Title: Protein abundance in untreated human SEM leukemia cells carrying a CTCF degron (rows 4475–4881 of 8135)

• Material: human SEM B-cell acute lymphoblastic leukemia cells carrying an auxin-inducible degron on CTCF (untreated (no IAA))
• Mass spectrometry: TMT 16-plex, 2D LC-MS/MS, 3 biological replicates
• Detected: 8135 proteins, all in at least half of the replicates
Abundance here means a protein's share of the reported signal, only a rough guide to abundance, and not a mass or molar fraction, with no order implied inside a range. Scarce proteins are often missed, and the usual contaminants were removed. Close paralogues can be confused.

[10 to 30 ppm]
• AADAT, Kynurenine/alpha-aminoadipate aminotransferase, mitochondrial
• ABHD12, Lysophosphatidylserine lipase ABHD12
• ACADSB, Short/branched chain specific acyl-CoA dehydrogenase, mitochondrial
• ACBD6, Acyl-CoA-binding domain-containing protein 6
• AFF4, AF4/FMR2 family member 4
• AFG2B, ATPase family gene 2 protein homolog B
• ALG13, UDP-N-acetylglucosamine transferase subunit ALG13
• ALG5, Dolichyl-phosphate beta-glucosyltransferase
• ANAPC2, Anaphase-promoting complex subunit 2
• APOBR, Apolipoprotein B receptor
• ARAF, Serine/threonine-protein kinase A-Raf
• ARFGAP1, ADP-ribosylation factor GTPase-activating protein 1
• ARHGAP10, Rho GTPase-activating protein 10
• ARHGAP19, Rho GTPase-activating protein 19
• ARHGAP20, Rho GTPase-activating protein 20
• ARID3A, AT-rich interactive domain-containing protein 3A
• ARMH3, Armadillo-like helical domain-containing protein 3
• ASCC2, Activating signal cointegrator 1 complex subunit 2
• ASH1L, Histone-lysine N-methyltransferase ASH1L
• ATG7, Ubiquitin-like modifier-activating enzyme ATG7
• ATM, Serine-protein kinase ATM
• ATP11B, Phospholipid-transporting ATPase IF
• AVEN, Cell death regulator Aven
• B3KUR0, cDNA FLJ40410 fis, clone TESTI2037819, moderately similar to Zinc finger protein 610
• B4DKX1, cDNA FLJ60651, highly similar to Probable phospholipid-transporting ATPase IF
• B4DY52, cDNA FLJ59099, highly similar to Phosphatidylinositol-4-phosphate 5-kinase type-1 alpha
• BABAM2, BRISC and BRCA1-A complex member 2
• BICD2, Protein bicaudal D homolog 2
• BIVM-ERCC5, BIVM-ERCC5 readthrough
• BLOC1S3, Biogenesis of lysosome-related organelles complex 1 subunit 3
• BRCA2, Breast cancer type 2 susceptibility protein
• BRPF1, Peregrin
• C1orf43, Protein C1orf43
• C2CD5, C2 domain-containing protein 5
• C3orf38, Uncharacterized protein C3orf38
• C7orf57, Uncharacterized protein C7orf57
• C9orf40, Uncharacterized protein C9orf40
• CA2, Carbonic anhydrase 2
• CASK, Peripheral plasma membrane protein CASK
• CASP7, Caspase-7
• CBX8, Chromobox protein homolog 8
• CCDC117, Coiled-coil domain-containing protein 117
• CCDC66, Coiled-coil domain-containing protein 66
• CCDC69, Coiled-coil domain-containing protein 69
• CCNH, Cyclin-H
• CD38, ADP-ribosyl cyclase/cyclic ADP-ribose hydrolase 1
• CDC25C, M-phase inducer phosphatase 3
• CDK16_47078210_548aa
• CDK5RAP3, CDK5 regulatory subunit-associated protein 3
• CENPH, Centromere protein H
• CENPS, Centromere protein S
• CEP41, Centrosomal protein of 41 kDa
• CEP43, Centrosomal protein 43
• CEP97, Centrosomal protein of 97 kDa
• CETN2, Centrin-2
• CHD8_21905096_19aa
• CHKA, Choline kinase alpha
• CHLSN, Protein cholesin
• CHPF2_150929859_761aa
• CHRDL1_110035441_467aa
• CHRM3_239792639_61aa
• CIT, Citron Rho-interacting kinase
• CIZ1, Cip1-interacting zinc finger protein
• CKAP2L, Cytoskeleton-associated protein 2-like
• CLCN3, H(+)/Cl(-) exchange transporter 3
• CNOT4, CCR4-NOT transcription complex subunit 4
• COG4, COG4 protein
• CRTC3, CREB-regulated transcription coactivator 3
• CSNK2A1, Casein kinase II subunit alpha
• CTAGE6, cTAGE family member 6
• CTAGE9, cTAGE family member 9
• CYB5R4, Cytochrome b5 reductase 4
• CYB5R4_84569440_43aa
• CYBA, Cytochrome b-245 light chain
• DAAM2, Disheveled-associated activator of morphogenesis 2
• DAGLB, Diacylglycerol lipase-beta
• DAPK3, Death-associated protein kinase 3
• DBR1, Lariat debranching enzyme
• DCAF5, DDB1- and CUL4-associated factor 5
• DDHD1, Phospholipase DDHD1
• DENND4B, DENN domain-containing protein 4B
• DENND6A, Protein DENND6A
• DERPC, Decreased expression in renal and prostate cancer protein
• DGCR8, Microprocessor complex subunit DGCR8
• DISC1, Disrupted in schizophrenia 1 protein
• DNAAF10, Dynein axonemal assembly factor 10
• DNAH5, Dynein axonemal heavy chain 5
• DNMBP, Dynamin-binding protein
• DOCK9, Dedicator of cytokinesis protein 9
• DSP, Desmoplakin
• DUSP12, Dual specificity protein phosphatase 12
• E2F4, Transcription factor E2F4
• E2F8, Transcription factor E2F8
• EFR3A, Protein EFR3 homolog A
• EHBP1, EH domain-binding protein 1
• ERAP2, Endoplasmic reticulum aminopeptidase 2
• ERCC1, DNA excision repair protein ERCC-1
• ERCC3, General transcription and DNA repair factor IIH helicase/translocase subunit XPB
• ERI3, ERI1 exoribonuclease 3
• ESS2, Splicing factor ESS-2 homolog
• ETV3, ETS translocation variant 3
• EXOC2, Exocyst complex component 2
• FAM117A, Protein FAM117A
• FAM234A, Protein FAM234A
• FAM50A, Protein FAM50A
• FAM76A, Protein FAM76A
• FASTKD1, FAST kinase domain-containing protein 1, mitochondrial
• FIGNL1, Fidgetin-like protein 1
• FILIP1L, Filamin A-interacting protein 1-like
• FKSG42, Rac GTPase-activating protein 1
• FOXRED1, FAD-dependent oxidoreductase domain-containing protein 1
• FUCA1, Tissue alpha-L-fucosidase
• FYCO1, FYVE and coiled-coil domain-containing protein 1
• GAB1, GRB2-associated-binding protein 1
• GALE, UDP-glucose 4-epimerase
• GALNS, N-acetylgalactosamine-6-sulfatase
• GALT, Galactose-1-phosphate uridylyltransferase
• GATD1, Glutamine amidotransferase-like class 1 domain-containing protein 1
• GBP2, Guanylate-binding protein 2
• GCA, Grancalcin
• GCC2, GRIP and coiled-coil domain-containing protein 2
• GET4, Golgi to ER traffic protein 4 homolog
• GFM2, Ribosome-releasing factor 2, mitochondrial
• GIMAP2, GTPase IMAP family member 2
• GIMAP4, GTPase IMAP family member 4
• GMEB1, Glucocorticoid modulatory element-binding protein 1
• GMIP, GEM-interacting protein
• GNA15, Guanine nucleotide-binding protein subunit alpha-15
• GNL1, Guanine nucleotide-binding protein-like 1
• GNPAT, Dihydroxyacetone phosphate acyltransferase
• GOLGA4, Golgin subfamily A member 4
• GORAB, RAB6-interacting golgin
• GPATCH2, G patch domain-containing protein 2
• GPRIN1, G protein-regulated inducer of neurite outgrowth 1
• GSDME, Gasdermin-E
• GSTM2, Glutathione S-transferase Mu 2
• GSTZ1, Maleylacetoacetate isomerase
• HASPIN, Serine/threonine-protein kinase haspin
• HAX1, HCLS1-associated protein X-1
• HDAC4, Histone deacetylase 4
• HELZ, Probable helicase with zinc finger domain
• HEXIM1, Protein HEXIM1
• HLA-E, HLA class I histocompatibility antigen, alpha chain E
• HMGXB4, HMG domain-containing protein 4
• HOMER1, Homer protein homolog 1
• HOMER2, Homer protein homolog 2
• HSPA13, Heat shock 70 kDa protein 13
• HSPBAP1, HSPB1-associated protein 1
• IFT80, Intraflagellar transport protein 80 homolog
• IGSF8, Immunoglobulin superfamily member 8
• IKBKB, Inhibitor of nuclear factor kappa-B kinase subunit beta
• IKBKE, Inhibitor of nuclear factor kappa-B kinase subunit epsilon
• INAFM2, Putative transmembrane protein INAFM2
• ING3, Inhibitor of growth protein 3
• INSR, Insulin receptor
• INTS2, Integrator complex subunit 2
• ISCA1, Iron-sulfur cluster assembly 1 homolog, mitochondrial
• ITCH, E3 ubiquitin-protein ligase Itchy homolog
• ITGA2, Integrin alpha-2
• ITPR3, Inositol 1,4,5-trisphosphate-gated calcium channel ITPR3
• JADE1, Protein Jade-1
• JUP, Junction plakoglobin
• KANSL3, KAT8 regulatory NSL complex subunit 3
• KIF16B, Kinesin-like protein KIF16B
• KIF1B, Kinesin-like protein KIF1B
• KIF3A, Kinesin-like protein
• KLHL11, Kelch-like protein 11
• LCMT2, tRNA wybutosine-synthesizing protein 4
• LIMS2, LIM and senescent cell antigen-like-containing domain protein 2
• LMBRD2, G-protein coupled receptor-associated protein LMBRD2
• LPIN1, Phosphatidate phosphatase LPIN1
• LSS, Lanosterol synthase
• LXN, Latexin
• MAFG, Transcription factor MafG
• MAP2K2, Dual specificity mitogen-activated protein kinase kinase 2
• MAP4K2, Mitogen-activated protein kinase kinase kinase kinase 2
• MAPK3, Mitogen-activated protein kinase 3
• MARCHF5, E3 ubiquitin-protein ligase MARCHF5
• MAU2, MAU2 chromatid cohesion factor homolog
• MEAF6, Chromatin modification-related protein MEAF6
• MECP2, Methyl-CpG-binding protein 2
• METTL2A, tRNA N(3)-cytidine methyltransferase METTL2A
• METTL2B, tRNA N(3)-cytidine methyltransferase METTL2B
• MIEF1, Mitochondrial dynamics protein MIEF1
• MITF, Microphthalmia-associated transcription factor
• MKLN1, Muskelin
• MKRN1, E3 ubiquitin-protein ligase makorin-1
• MLLT1, Protein ENL
• MMAA, Methylmalonic aciduria type A protein, mitochondrial
• MMS22L, Protein MMS22-like
• MNT, Max-binding protein MNT
• MOSPD2, Motile sperm domain-containing protein 2
• MPG, DNA-3-methyladenine glycosylase
• MRPL32, Large ribosomal subunit protein bL32m
• MRPL34, Large ribosomal subunit protein bL34m
• MRPL40, Large ribosomal subunit protein mL40
• MRPL49, 39S ribosomal protein L49, mitochondrial
• MRPS14, Small ribosomal subunit protein uS14m
• MRPS21, Small ribosomal subunit protein bS21m
• MTCL1, Microtubule cross-linking factor 1
• MTCL2, Microtubule cross-linking factor 2
• MTMR6, Phosphatidylinositol-3,5-bisphosphate 3-phosphatase MTMR6
• MTO1, 5-taurinomethyluridine-[tRNA] synthase subunit MTO1, mitochondrial
• MVP, Major vault protein
• MYH3, Myosin-3
• MYO1E, Unconventional myosin-Ie
• MYSM1, Deubiquitinase MYSM1
• NAA35, N-alpha-acetyltransferase 35, NatC auxiliary subunit
• NAT1, Arylamine N-acetyltransferase 1
• NCAPD2_6602663_11aa
• NDE1, Nuclear distribution protein nudE homolog 1
• NDUFA5, NADH dehydrogenase [ubiquinone] 1 alpha subcomplex subunit 5
• NDUFAF3, NADH dehydrogenase [ubiquinone] 1 alpha subcomplex assembly factor 3
• NDUFAF7, Protein arginine methyltransferase NDUFAF7, mitochondrial
• NDUFB10, NADH dehydrogenase [ubiquinone] 1 beta subcomplex subunit 10
• NDUFS8, NADH dehydrogenase [ubiquinone] iron-sulfur protein 8, mitochondrial
• NEXN, Nexilin
• NFRKB, Nuclear factor related to kappa-B-binding protein
• NFS1, Cysteine desulfurase
• NLE1, Notchless protein homolog 1
• NPC1, NPC intracellular cholesterol transporter 1
• NR2C1, Nuclear receptor subfamily 2 group C member 1
• NR2C2, Nuclear receptor subfamily 2 group C member 2
• NRM, Nurim
• NUDT14, Uridine diphosphate glucose pyrophosphatase NUDT14
• NUDT16, U8 snoRNA-decapping enzyme
• NUDT19, Acyl-coenzyme A diphosphatase NUDT19
• OSBPL9, Oxysterol-binding protein-related protein 9
• OSGEPL1, tRNA N6-adenosine threonylcarbamoyltransferase, mitochondrial
• PACSIN3, Protein kinase C and casein kinase substrate in neurons protein 3
• PAK4, Serine/threonine-protein kinase PAK 4
• PALS2, Protein PALS2
• PAN2, PAN2-PAN3 deadenylation complex catalytic subunit PAN2
• PARP10, Protein mono-ADP-ribosyltransferase PARP10
• PARP12, Protein mono-ADP-ribosyltransferase PARP12
• PARP9, Protein mono-ADP-ribosyltransferase PARP9
• PATL1, Protein PAT1 homolog 1
• PAXX, Protein PAXX
• PBX1, Pre-B-cell leukemia transcription factor 1
• PBX3, Pre-B-cell leukemia transcription factor 3
• PC, Pyruvate carboxylase, mitochondrial
• PDGFRB, Platelet-derived growth factor receptor beta
• PDK1, [Pyruvate dehydrogenase (acetyl-transferring)] kinase isozyme 1, mitochondrial
• PDLIM2, PDZ and LIM domain protein 2
• PDXDC1, Pyridoxal-dependent decarboxylase domain-containing protein 1
• PEX19, Peroxisomal biogenesis factor 19
• PHACTR4, Phosphatase and actin regulator 4
• PHF10, PHD finger protein 10
• PIAS4, E3 SUMO-protein ligase PIAS4
• PIN4, Peptidyl-prolyl cis-trans isomerase NIMA-interacting 4
• PLD1, Phospholipase D1
• PLEKHF2, Pleckstrin homology domain-containing family F member 2
• PLXDC2, Plexin domain-containing protein 2
• POGK, Pogo transposable element with KRAB domain
• POGLUT3, Protein O-glucosyltransferase 3
• POLR3D, DNA-directed RNA polymerase III subunit RPC4
• POMK, Protein O-mannose kinase
• PPAT, Amidophosphoribosyltransferase
• PPFIA3, Liprin-alpha-3
• PPP1R13L, RelA-associated inhibitor
• PPP2R5D, Serine/threonine-protein phosphatase 2A 56 kDa regulatory subunit delta isoform
• PPP6R2, Serine/threonine-protein phosphatase 6 regulatory subunit 2
• PREB, Guanine nucleotide-exchange factor SEC12
• PREPL, Prolyl endopeptidase-like
• PRKAB1, 5'-AMP-activated protein kinase subunit beta-1
• PRMT7, Protein arginine N-methyltransferase 7
• PRMT9, Protein arginine N-methyltransferase 9
• PRORP, Mitochondrial ribonuclease P catalytic subunit
• PRPSAP1, Phosphoribosyl pyrophosphate synthase-associated protein 1
• PRXL2A, Peroxiredoxin-like 2A
• PSD4, PH and SEC7 domain-containing protein 4
• PTBP2, Polypyrimidine tract-binding protein 2
• PTPN9, Tyrosine-protein phosphatase non-receptor type 9
• PTPRS_5340735_25aa
• PWWP2A, PWWP domain-containing protein 2A
• PXDN, Peroxidasin homolog
• PYROXD1, Pyridine nucleotide-disulfide oxidoreductase domain-containing protein 1
• Q2VIL8, RcCTAGE5
• Q7Z4Y9, CBP
• QSOX2, Sulfhydryl oxidase 2
• R3HCC1L, Coiled-coil domain-containing protein R3HCC1L
• RAB4B, Ras-related protein Rab-4B
• RABEPK, Rab9 effector protein with kelch motifs
• RABGAP1L, Rab GTPase-activating protein 1-like
• RAD17, Cell cycle checkpoint protein RAD17
• RAD54B, DNA repair and recombination protein RAD54B
• RANBP9, Ran-binding protein 9
• RB1CC1, RB1-inducible coiled-coil protein 1
• RBM45, RNA-binding protein 45
• RBMX2, RNA-binding motif protein, X-linked 2
• RECQL4, ATP-dependent DNA helicase Q4
• RFT1, Man(5)GlcNAc(2)-PP-dolichol translocation protein RFT1
• RFXANK, DNA-binding protein RFXANK
• RICTOR, Rapamycin-insensitive companion of mTOR
• RIOK1, Serine/threonine-protein kinase RIO1
• RIPOR2, Rho family-interacting cell polarization regulator 2
• RMI1, RecQ-mediated genome instability protein 1
• RNF123, E3 ubiquitin-protein ligase RNF123
• ROBO2, Roundabout homolog 2
• RPP30, Ribonuclease P protein subunit p30
• RRAGA, Ras-related GTP-binding protein A
• RREB1, Ras-responsive element-binding protein 1
• RRN3, RNA polymerase I-specific transcription initiation factor RRN3
• RTN1, Reticulon-1
• RYR2, Ryanodine receptor 2
• SAP130, Histone deacetylase complex subunit SAP130
• SCAPER, S phase cyclin A-associated protein in the endoplasmic reticulum
• SDF4, 45 kDa calcium-binding protein
• SDHAF2, Succinate dehydrogenase assembly factor 2, mitochondrial
• SDR39U1, Epimerase family protein SDR39U1
• SELENOO, Protein adenylyltransferase SelO, mitochondrial
• SEMA4C, Semaphorin-4C
• SERPINB8, Serpin B8
• SGPL1, Sphingosine-1-phosphate lyase 1
• SHC1, SHC-transforming protein 1
• SHPRH, E3 ubiquitin-protein ligase SHPRH
• SKOR2, SKI family transcriptional corepressor 2
• SLAIN1, SLAIN motif-containing protein 1
• SLC12A9, Solute carrier family 12 member 9
• SLC16A7, Monocarboxylate transporter 2
• SLC27A1, Long-chain fatty acid transport protein 1
• SLC39A6, Zinc transporter ZIP6
• SLC7A1, High affinity cationic amino acid transporter 1
• SLX4, Structure-specific endonuclease subunit SLX4
• SMG5, Nonsense-mediated mRNA decay factor SMG5
• SNX12, Sorting nexin-12
• SPATS2, Spermatogenesis-associated serine-rich protein 2
• SPG7, Mitochondrial inner membrane m-AAA protease component paraplegin
• SRGAP1, SLIT-ROBO Rho GTPase-activating protein 1
• STUB1, E3 ubiquitin-protein ligase CHIP
• SURF4, Surfeit locus protein 4
• SYF2, Pre-mRNA-splicing factor SYF2
• SZT2, KICSTOR complex protein SZT2
• TACC1, Transforming acidic coiled-coil-containing protein 1
• TAF10, Transcription initiation factor TFIID subunit 10
• TAF11, Transcription initiation factor TFIID subunit 11
• TAF5, Transcription initiation factor TFIID subunit 5
• TBC1D14, TBC1 domain family member 14
• TBC1D22A, TBC1 domain family member 22A
• TBC1D24, TBC1 domain family member 24
• TCAF1, TRPM8 channel-associated factor 1
• TCEAL6, Transcription elongation factor A protein-like 6
• TDRKH, Tudor and KH domain-containing protein
• TERF1, Telomeric repeat-binding factor 1
• TGFBRAP1, Transforming growth factor-beta receptor-associated protein 1
• THADA, tRNA (32-2'-O)-methyltransferase regulator THADA
• THBS1, Thrombospondin-1
• THG1L, Probable tRNA(His) guanylyltransferase
• TIGAR, Fructose-2,6-bisphosphatase TIGAR
• TMEM126A, Transmembrane protein 126A
• TMEM205, Transmembrane protein 205
• TMEM87A, Transmembrane protein 87A
• TMEM9, Proton-transporting V-type ATPase complex assembly regulator TMEM9
• TMEM9B, Transmembrane protein 9B
• TMF1, TATA element modulatory factor
• TMX4, Thioredoxin-related transmembrane protein 4
• TOLLIP, Toll-interacting protein
• TOM1, Target of Myb1 membrane trafficking protein
• TRAPPC11, Trafficking protein particle complex subunit 11
• TRAPPC2L, Trafficking protein particle complex subunit 2-like protein
• TRIM4, E3 ubiquitin-protein ligase TRIM4
• TRIM65, E3 ubiquitin-protein ligase TRIM65
• TRIT1, tRNA dimethylallyltransferase
• TSC2, Tuberin
• TSEN34, tRNA-splicing endonuclease subunit Sen34
• TTC33, Tetratricopeptide repeat protein 33
• TTK, Dual specificity protein kinase TTK
• TYK2, Non-receptor tyrosine-protein kinase TYK2
• UBL4A, Ubiquitin-like protein 4A
• UBR1, E3 ubiquitin-protein ligase UBR1
• UCHL3, Ubiquitin carboxyl-terminal hydrolase isozyme L3
• UEVLD, Ubiquitin-conjugating enzyme E2 variant 3
• UPF3A, Regulator of nonsense transcripts 3A
• USP28, Ubiquitin carboxyl-terminal hydrolase 28
• USP37, Ubiquitin carboxyl-terminal hydrolase 37
• USP40, Ubiquitin carboxyl-terminal hydrolase 40
• UTP25, U3 small nucleolar RNA-associated protein 25 homolog
• VPS11, Vacuolar protein sorting-associated protein 11 homolog
• VTI1A, Vesicle transport through interaction with t-SNAREs homolog 1A
• WBP4, WW domain-binding protein 4
• WDR47, WD repeat-containing protein 47
• WDR73, Integrator complex assembly factor WDR73
• XIAP, E3 ubiquitin-protein ligase XIAP
• ZBTB11, Zinc finger and BTB domain-containing protein 11
• ZBTB14, Zinc finger and BTB domain-containing protein 14
• ZBTB33, Transcriptional regulator Kaiso
• ZBTB40, Zinc finger and BTB domain-containing protein 40
• ZFC3H1, Zinc finger C3H1 domain-containing protein
• ZFP62, Zinc finger protein 62 homolog
• ZGPAT, Zinc finger CCCH-type with G patch domain-containing protein
• ZNF100, Zinc finger protein 100
• ZNF195, Zinc finger protein 195
• ZNF267, Zinc finger protein 267
• ZNF28, Zinc finger protein 28
• ZNF296, Zinc finger protein 296
• ZNF428, Zinc finger protein 428
• ZNF468, Zinc finger protein 468
• ZNF580, Zinc finger protein 580
• ZNF593, Zinc finger protein 593
• ZNF629, Zinc finger protein 629
• ZNF668, Zinc finger protein 668
• ZNF717, Zinc finger protein 717
• ZNF732, Zinc finger protein 732
• ZNF787, Zinc finger protein 787
• ZNF816-ZNF321P, ZNF816-ZNF321P readthrough
• ZNF92, Zinc finger protein 92
• ZWILCH, Protein zwilch homolog